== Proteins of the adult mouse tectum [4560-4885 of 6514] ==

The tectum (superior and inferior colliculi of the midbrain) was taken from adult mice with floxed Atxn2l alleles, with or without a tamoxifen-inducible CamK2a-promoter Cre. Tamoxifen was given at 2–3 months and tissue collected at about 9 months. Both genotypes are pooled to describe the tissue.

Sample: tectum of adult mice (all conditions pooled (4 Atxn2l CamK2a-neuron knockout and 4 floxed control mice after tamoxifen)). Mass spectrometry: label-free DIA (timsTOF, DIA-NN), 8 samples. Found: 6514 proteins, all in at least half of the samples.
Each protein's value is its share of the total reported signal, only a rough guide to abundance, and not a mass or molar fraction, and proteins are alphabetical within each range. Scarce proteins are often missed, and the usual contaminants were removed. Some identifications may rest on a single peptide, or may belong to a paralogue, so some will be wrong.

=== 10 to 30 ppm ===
AACS
ACTBL2
AGPAT4
AKTIP
ALS2
ANTXR1
ARAP2
ARSB
BET1L
BLOC1S1
BLTP3B
BRAP
C17orf75
CACNG7
CBL
CCDC149 (Coiled-coil domain containing 149) from Naja naja
CCNT1
CIBAR1
CLMP
CNOT11
CNOT2
COIL
COL6A1
COMTD1
CPSF2
CRACD
CRADD
CREB1
CSTF1
CSTF2T
DAB2
DCUN1D5
DGUOK
DHRS7B
DHX38
DIAPH2
DIDO1
DIXDC1
DPCD
DUSP15
DUSP28
DVL3
ECHS1
EDEM3
EIF4E2
ERLIN1
EXOSC1
FABP4
FAT1
FCHSD2
FCSK
FGFR3
FHIP1B
FKBP1B
FLRT2
FRMD4B
FSTL5
GABRA3
GHITM
GJB1
GLRA2
GNPAT
GPC4
GPR37
GRID2
GRID2IP
GTF2H1
HBS1L
HERC2
HS2ST1
HSPA14
IAH1
ICA1L
INTS13
IRS2
ITPKA
ITPR2
KCNH2
KIF1C
KLHL11
KPNA6
LDB1
LIG3
LIPE
LRP8
MAPKAP1
MAX
MBD2
MBNL2
MCTP1
MED30
MIGA1
MINDY3
MIOS
MMAA
MORF4L2
MRE11
MRPL17
MT-CO1
MTCL1
MTIF2
MTMR12
NAT10
NFIA
NFIC
NFKB1
NME3
NMNAT2
NPRL2
P4HTM
PATL1
PAXBP1
PCDHAC2
PCDHGC3
PCYT1A
PFKFB3
PHLPP1
PI4KB
PIK3CB
PKN2
PNKD
PNPLA6
PPFIA1
PPP4R2
PRDM16
PRKG2
PTGES2
PTGS1
PTPN3
PTPN6
PTPRM
PUS7
PXK
RASA2
RBBP5
RBM4B
Rnf113a (Ring finger protein 113A1) from Peromyscus maniculatus
RPE
RRAS
S100a11 (Protein S100) from Phodopus roborovskii
SAMD12
SECISBP2L
SELENOK
SEMA6D
SH3RF1
SHISA6
SIN3A
SIN3B
SLC25A15
SLIT1
SMDT1
SMG1
SNAPIN
SOWAHC
SPRY4
STAMBPL1
STK10
STUM
STXBP2
SUMO1
SVIP
SYMPK
SYNJ2
SYT9
TAF5L
TAFA1
TCAF1
TDRD3
TDRD7
TFE3
TH
THNSL2
TLNRD1
TMBIM6
TMLHE
TNKS1BP1
TOMM40L
UBA5
UBE2D3
UBQLN1
UBXN2B
UNC45A
USP54
VEZF1
WAC
WDR35
WDR41
WDR70
WNK3
XAB2
YEATS4
ZBTB20
ZFYVE27
ZMYND11
ZNFX1

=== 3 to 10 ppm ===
AFF4
AGBL4
AHDC1
AMZ2
ANKDD1A
ARFRP1
ARHGAP31
ARL14EP
ARL4C
ATG4C
BAG3
BORCS6
C1orf43
Ccdc127 (CC127 protein) from Chionis minor
CCDC86
CCNYL1
CELF5
CEP41
CHD2
COG1
COG7
COX7A2L
CRNKL1
CWC27
DCUN1D4
DDX3Y
DENND5B
DHTKD1
DMAC2L
DNAJB5
DNAJC28
DNAJC9
DUSP10
EIF4ENIF1
ERBB4
EXOSC2
FADS2
FAM219A (Protein FAM219A isoform X2) from Astyanax mexicanus
FAR1
FBXO30
FBXW2
FHIT
FIG4
FNDC3A
FUT9
GABPA
GAREM1
GCH1
GGA2
GOLT1B
GPSM2
GTF3C3
HNRNPA1
HSPBP1
IKBKG
INPP5B
ITGAM
ITPR3
JPH3
KAT8
KCTD10
KIAA1549 (KIAA1549) from Nothobranchius korthausae
LEMD2
LRCH2
LRTM2
MED15
MED21
METTL13
METTL26
MIF4GD
MOB2
MRGBP
NETO2
NFIB
NKAIN2
NRF1
NUB1
NUP188
OTULIN
PABPC5
PARL
PCYOX1
PDE12
PDE1C
PDLIM7
PLEKHG5
PLIN3
PNPLA8
PRRC1
RAB28
RDH11
RGS14
RICTOR
RMDN2
RND3
RNF146
SAMHD1
SEC11A
SGSM2
SH2D3C
SHPK
SIDT1
SIKE1
SIRT5
SLC15A2
SLC18A2
SLC25A10
SMARCB1
SMYD5
SNX10
SORD
SPATS2L
SPTLC2
ST3GAL4
STX17
SYNGR1
TFIP11
THOC5
TNKS
TOP3B
TPRKB
TRAF7
TSPAN9
TXNDC9
UBAP1
USP11
USP35
VSTM2A
ZMAT3
ZMYND8
ZNF644